**putative DNA replication licensing factor MCM4 (TGGT1_219700), Toxoplasma gondii**

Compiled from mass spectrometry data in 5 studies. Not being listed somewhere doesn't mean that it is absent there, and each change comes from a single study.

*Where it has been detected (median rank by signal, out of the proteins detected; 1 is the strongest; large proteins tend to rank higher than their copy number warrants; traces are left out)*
- tachyzoites; #440 of 4400 (3 studies, 280 to 760)
- cultured cells; #950 of 2600 (1 study)

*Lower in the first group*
- Toxoplasma gondii GT1 tachyzoites purified from infected human foreskin fibroblast cultures | iron depletion (deferoxamine) vs control | 1.9× (n=3)

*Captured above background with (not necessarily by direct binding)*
- anti-Ty immunoprecipitations from soluble lysate of Toxoplasma gondii tachyzoites | MyoL-Ty pull-down vs control pull-down | 2.4× (n=3)